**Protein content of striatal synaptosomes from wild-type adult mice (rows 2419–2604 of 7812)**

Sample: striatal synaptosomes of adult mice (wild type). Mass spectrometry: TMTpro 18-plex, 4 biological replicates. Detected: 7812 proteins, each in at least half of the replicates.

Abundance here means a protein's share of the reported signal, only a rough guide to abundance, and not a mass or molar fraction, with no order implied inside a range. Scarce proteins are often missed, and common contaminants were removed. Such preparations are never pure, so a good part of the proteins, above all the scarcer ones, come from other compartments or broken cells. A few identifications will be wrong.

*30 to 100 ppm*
- Abcg2, Broad substrate specificity ATP-binding cassette transporter ABCG2  annotated in: cell membrane and apical cell membrane
- Acox1, Peroxisomal acyl-coenzyme A oxidase 1  annotated in: peroxisome
- Agpat5, 1-acyl-sn-glycerol-3-phosphate acyltransferase epsilon  annotated in: endoplasmic reticulum and nucleus
- Aida, Axin interactor, dorsalization-associated protein
- Aimp2, Aminoacyl tRNA synthase complex-interacting multifunctional protein 2  annotated in: cytoplasm and cytosol
- Akap5
- Apeh, Acylamino-acid-releasing enzyme  annotated in: cytoplasm
- Arcn1, Coatomer subunit delta  annotated in: cytoplasm and Golgi
- Arhgap44, Rho GTPase-activating protein 44  annotated in: cell projection and dendritic spine
- Armc1, Armadillo repeat-containing protein 1  annotated in: cytoplasm and mitochondrion
- Atg9a, Autophagy-related protein 9
- Atp9a, Probable phospholipid-transporting ATPase IIA  annotated in: early endosome membrane and recycling endosome membrane
- Atxn2, Ataxin-2
- Bltp3b, Bridge-like lipid transfer protein family member 3B  annotated in: cytoplasm and cytosol
- Bnip3l, BCL2/adenovirus E1B 19 kDa protein-interacting protein 3-like  annotated in: nucleus and endoplasmic reticulum
- Bzw1, eIF5-mimic protein 2
- Cc2d1a, Coiled-coil and C2 domain-containing protein 1A  annotated in: cytoplasm and nucleus
- Cnbp, CCHC-type zinc finger nucleic acid binding protein  annotated in: nucleus and cytoplasm
- Cnksr2, Connector enhancer of kinase suppressor of ras 2  annotated in: cytoplasm and membrane
- Coa7, Cytochrome c oxidase assembly factor 7  annotated in: mitochondrion
- Cul1, Cullin-1
- Cul9, Cullin-9  annotated in: cytoplasm
- Doc2b, Double C2-like domain-containing protein beta  annotated in: cytoplasm and cytoplasmic granule
- Dtna, Dystrobrevin alpha  annotated in: cytoplasm and synapse
- Eif3i, Eukaryotic translation initiation factor 3 subunit I  annotated in: cytoplasm
- Eml1, Echinoderm microtubule-associated protein-like 1  annotated in: cytoplasm and perinuclear region
- Eri3, ERI1 exoribonuclease 3
- Fam210b, Protein FAM210B, mitochondrial  annotated in: mitochondrion
- Fam219a, 2310028H24Rik protein
- Gabra5, Gamma-aminobutyric acid receptor subunit alpha-5  annotated in: postsynaptic cell membrane and cell membrane
- Gfod1, Glucose-fructose oxidoreductase domain-containing protein 1  annotated in: secreted
- Gjc3, Gap junction gamma-3 protein  annotated in: cell membrane and cell junction
- Gm5176, EG382421 protein
- Gpr37l1, G-protein coupled receptor 37-like 1  annotated in: cell membrane and cell projection
- Grin2d, Glutamate receptor ionotropic, NMDA 2D  annotated in: cell membrane and postsynaptic cell membrane
- Gstk1, Glutathione S-transferase kappa 1  annotated in: mitochondrion
- Hebp1, Heme-binding protein 1  annotated in: cytoplasm
- Hnrnpd, Heterogeneous nuclear ribonucleoprotein D0  annotated in: nucleus and cytoplasm
- Hnrnph3, Heterogeneous nuclear ribonucleoprotein H3
- Ist1, IST1 homolog  annotated in: cytoplasmic vesicle and cytoplasm
- Kalrn, Kalirin  annotated in: cytoplasm and cytoskeleton
- Kcnma1, Calcium-activated potassium channel subunit alpha-1  annotated in: cell membrane
- Kdm4b, Lysine-specific demethylase 4B  annotated in: nucleus
- Kidins220, Kidins220 protein
- Lgi2, Leucine-rich repeat LGI family member 2  annotated in: secreted
- Lrpap1, Alpha-2-macroglobulin receptor-associated protein  annotated in: rough endoplasmic reticulum lumen and endoplasmic reticulum
- Lrrc47, Leucine-rich repeat-containing protein 47
- M6pr, Cation-dependent mannose-6-phosphate receptor  annotated in: lysosome
- Marchf5, E3 ubiquitin-protein ligase MARCHF5  annotated in: mitochondrion and endoplasmic reticulum
- Mat1a, S-adenosylmethionine synthase isoform type-1
- Matr3, Matrin-3  annotated in: nucleus
- Mboat7, Membrane-bound acylglycerophosphatidylinositol O-acyltransferase MBOAT7  annotated in: endoplasmic reticulum
- Mier1, Mesoderm induction early response protein 1  annotated in: nucleus
- Mlec, Malectin  annotated in: endoplasmic reticulum
- Mt-Cyb, Cytochrome b  annotated in: mitochondrion
- Mtatp6, ATP synthase F(0) complex subunit a  annotated in: mitochondrion
- Mtfr1l, Mitochondrial fission regulator 1-like  annotated in: mitochondrion
- Mtpn, Myotrophin  annotated in: cytoplasm and nucleus
- Nono, Non-POU domain-containing octamer-binding protein  annotated in: nucleus and nucleolus
- Nptxr, Neuronal pentraxin receptor  annotated in: membrane
- Nrn1, Neuritin  annotated in: cell membrane and synapse
- Nsg2, Neuronal vesicle trafficking-associated protein 2  annotated in: membrane and Golgi
- Osbpl2, Oxysterol-binding protein-related protein 2  annotated in: cytoplasm and cytosol
- Pcsk2, Neuroendocrine convertase 2  annotated in: cytoplasmic vesicle and secretory vesicle
- Pde4d, Phosphodiesterase
- Pnp2, Purine nucleoside phosphorylase
- Prodh, Proline dehydrogenase 1, mitochondrial  annotated in: mitochondrion
- Prune2, Protein prune homolog 2  annotated in: cytoplasm
- Psd, PH and SEC7 domain-containing protein 1  annotated in: cell membrane and cell projection
- Psmd14, 26S proteasome non-ATPase regulatory subunit 14
- Psmd4, 26S proteasome non-ATPase regulatory subunit 4
- Ptgr3, Prostaglandin reductase-3  annotated in: peroxisome
- Pts, 6-pyruvoyl tetrahydrobiopterin synthase
- Q91WE4, UPF0729 protein C18orf32 homolog  annotated in: endoplasmic reticulum and lipid droplet
- Rab3gap1, Rab3 GTPase-activating protein catalytic subunit  annotated in: cytoplasm and endoplasmic reticulum
- Rab4a, Ras-related protein Rab-4A  annotated in: membrane and cytoplasm
- Rab4b, Ras-related protein Rab-4B  annotated in: cell membrane and early endosome membrane
- Rai14, Ankycorbin  annotated in: cytoplasm and cytoskeleton
- Ranbp2, E3 SUMO-protein ligase RanBP2  annotated in: nucleus and nuclear pore complex
- Rasgrf2, Ras-specific guanine nucleotide-releasing factor 2  annotated in: cytoplasm and cell membrane
- Rdh11, Retinol dehydrogenase 11  annotated in: endoplasmic reticulum
- Rexo2, Oligoribonuclease, mitochondrial  annotated in: mitochondrion and cytoplasm
- Rpl21, Large ribosomal subunit protein eL21  annotated in: cytoplasm and cytosol
- Rps18, Small ribosomal subunit protein uS13  annotated in: cytoplasm
- Rps7, Small ribosomal subunit protein eS7  annotated in: cytoplasm and cytoskeleton
- Sema7a, Semaphorin-7A  annotated in: cell membrane
- Serbp1, SERPINE1 mRNA-binding protein 1  annotated in: cytoplasm and nucleus
- Serinc5, Serine incorporator 5  annotated in: cell membrane
- Serpinb1b, Leukocyte elastase inhibitor B  annotated in: cytoplasm
- Setd7, Histone-lysine N-methyltransferase SETD7  annotated in: nucleus and chromosome
- Sez6l, Seizure 6-like protein  annotated in: cell membrane and endoplasmic reticulum
- Slc35e2a, Solute carrier family 35 member E2A  annotated in: membrane
- Slc4a7, Anion exchange protein
- Slc6a15, Sodium-dependent neutral amino acid transporter B(0)AT2  annotated in: membrane
- Slc9a6, Sodium/hydrogen exchanger 6  annotated in: endosome membrane and recycling endosome membrane
- Smpd1, Sphingomyelin phosphodiesterase  annotated in: lysosome and lipid droplet
- Sms, Spermine synthase
- Strn4, Striatin-4  annotated in: cytoplasm and membrane
- Stt3b, Dolichyl-diphosphooligosaccharide--protein glycosyltransferase subunit STT3B  annotated in: endoplasmic reticulum
- Sypl, Synaptophysin-like protein
- Syt17, Synaptotagmin-17  annotated in: membrane
- Tcirg1, V-type proton ATPase subunit a
- Tenm2, Teneurin-2
- Them6, Protein THEM6  annotated in: secreted
- Ubl4a, Ubiquitin-like protein 4A  annotated in: cytoplasm and cytosol
- Uchl3, Ubiquitin carboxyl-terminal hydrolase isozyme L3  annotated in: cytoplasm
- Vac14, Protein VAC14 homolog  annotated in: endosome membrane and microsome membrane
- Vps16, Vacuolar protein sorting-associated protein 16 homolog  annotated in: late endosome membrane and lysosome

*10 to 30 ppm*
- Acadsb, Short/branched chain specific acyl-CoA dehydrogenase, mitochondrial  annotated in: mitochondrion
- Acyp1, Acylphosphatase-1
- Adia, Adiponectin a
- Adrm1, Proteasomal ubiquitin receptor ADRM1  annotated in: cytoplasm and nucleus
- Ap3s2, AP-3 complex subunit sigma-2  annotated in: Golgi and cytoplasmic vesicle membrane
- Arfip1, Arfaptin-1  annotated in: Golgi
- Arrb1, Beta-arrestin-1  annotated in: cytoplasm and nucleus
- C2cd5, C2 domain-containing protein 5  annotated in: cytoplasmic vesicle membrane and cytoplasm
- Cacna1e, Voltage-dependent R-type calcium channel subunit alpha-1E  annotated in: membrane
- Cacng3, Voltage-dependent calcium channel gamma-3 subunit  annotated in: membrane
- Cd34, Hematopoietic progenitor cell antigen CD34  annotated in: membrane
- Cdc42bpa, Non-specific serine/threonine protein kinase
- Chmp2a, Charged multivesicular body protein 2a  annotated in: late endosome membrane and cytoplasm
- Clint1, Clathrin interactor 1  annotated in: cytoplasm and perinuclear region
- Comt, Catechol O-methyltransferase  annotated in: cytoplasm and cell membrane
- Coq6, Ubiquinone biosynthesis monooxygenase COQ6, mitochondrial  annotated in: mitochondrion and Golgi
- Cpeb2, Cytoplasmic polyadenylation element-binding protein 2  annotated in: cytoplasm
- Dhrs7b, Dehydrogenase/reductase SDR family member 7B  annotated in: endoplasmic reticulum
- Dnah9, Dynein, axonemal, heavy chain 9
- Dnajb2, DnaJ homolog subfamily B member 2  annotated in: cytoplasm and nucleus
- Dtnb, Dystrobrevin
- Eipr1, EARP and GARP complex-interacting protein 1  annotated in: Golgi
- Etf1, Eukaryotic peptide chain release factor subunit 1  annotated in: cytoplasm
- Fam131b, Protein FAM131B
- Fmr1, Fragile X messenger ribonucleoprotein 1  annotated in: cytoplasm and cytoplasmic ribonucleoprotein granule
- Fnbp1, Formin-binding protein 1  annotated in: cytoplasm and cytoskeleton
- Fsd1, Fibronectin type III and SPRY domain-containing protein 1  annotated in: cytoplasm and cytoskeleton
- Gart, Trifunctional purine biosynthetic protein adenosine-3
- Glrx3, Glutaredoxin-3  annotated in: cytoplasm and cytosol
- Gm45927, Secretory carrier-associated membrane protein
- Grm7, Metabotropic glutamate receptor 7  annotated in: cell membrane
- H2ac11, Histone H2A type 1-G  annotated in: nucleus and chromosome
- Hapln4, Hyaluronan and proteoglycan link protein 4  annotated in: secreted and extracellular space
- Hars1, Histidine--tRNA ligase, cytoplasmic  annotated in: cytoplasm
- Hcn4, Potassium/sodium hyperpolarization-activated cyclic nucleotide-gated channel 4  annotated in: cell membrane
- Homer2, Homer protein homolog 2  annotated in: cytoplasm and cell membrane
- Igsf21, Immunoglobulin superfamily member 21  annotated in: postsynaptic cell membrane
- Impdh2, Inosine-5'-monophosphate dehydrogenase 2  annotated in: cytoplasm and nucleus
- Krit1, Krev interaction trapped protein 1  annotated in: cytoplasm and cytoskeleton
- Lars2, Probable leucine--tRNA ligase, mitochondrial  annotated in: mitochondrion
- Mon2, Protein MON2 homolog  annotated in: early endosome membrane
- Mtcl1, Microtubule cross-linking factor 1  annotated in: lateral cell membrane and apical cell membrane
- Ndufaf4, NADH dehydrogenase [ubiquinone] 1 alpha subcomplex assembly factor 4  annotated in: mitochondrion and membrane
- Nipsnap3b, Protein NipSnap homolog 3B  annotated in: cytoplasm and cytosol
- Opalin, Opalin  annotated in: cell membrane
- Osbpl5, Oxysterol-binding protein-related protein 5  annotated in: endoplasmic reticulum
- Otud6b, Deubiquitinase OTUD6B
- Oxa1l, Mitochondrial inner membrane protein OXA1L  annotated in: mitochondrion
- Pfdn1, Prefoldin subunit 1
- Pld4, 5'-3' exonuclease PLD4  annotated in: endoplasmic reticulum and Golgi
- Plxnc1, Plexin-C1  annotated in: membrane
- Pnpo, Pyridoxine-5'-phosphate oxidase
- Preb, Guanine nucleotide-exchange factor SEC12  annotated in: endoplasmic reticulum and nucleus
- Rab22a, Ras-related protein Rab-22A  annotated in: endosome membrane and cell membrane
- Rab24, Ras-related protein Rab-24  annotated in: cytoplasm and cytosol
- Rasa3, Ras GTPase-activating protein 3
- Rem2, GTP-binding protein REM 2  annotated in: cell membrane
- Rims2, Regulating synaptic membrane exocytosis 2
- Rnh1, Ribonuclease inhibitor  annotated in: cytoplasm and nucleus
- Rpl15, Large ribosomal subunit protein eL15  annotated in: cytoplasm
- Rpl35, Large ribosomal subunit protein uL29  annotated in: cytoplasm
- Rps27, Small ribosomal subunit protein eS27  annotated in: cytoplasm and nucleus
- Rps29, Small ribosomal subunit protein uS14  annotated in: cytoplasm and cytosol
- Scamp3, Secretory carrier-associated membrane protein
- Sco1, Protein SCO1 homolog, mitochondrial  annotated in: mitochondrion
- Slc35a4, Probable UDP-sugar transporter protein SLC35A4
- Slc35b4, Nucleotide sugar transporter SLC35B4  annotated in: endoplasmic reticulum
- Sord, Sorbitol dehydrogenase  annotated in: mitochondrion and cell projection
- Supv3l1, ATP-dependent RNA helicase SUPV3L1, mitochondrial  annotated in: nucleus and mitochondrion
- Surf1, Surfeit locus protein 1  annotated in: mitochondrion
- Sybu, Syntabulin  annotated in: Golgi
- Taok1, Serine/threonine-protein kinase TAO1  annotated in: cytoplasm
- Tbcd, Tubulin-specific chaperone D  annotated in: cell junction and tight junction
- Tmem41a, Transmembrane protein 41A  annotated in: membrane
- Usf1, Upstream stimulatory factor 1  annotated in: nucleus
- Wdr33, pre-mRNA 3' end processing protein WDR33  annotated in: nucleus
- Xk, Endoplasmic reticulum membrane adapter protein XK  annotated in: endoplasmic reticulum
- Znf536, Zinc finger protein 536  annotated in: nucleus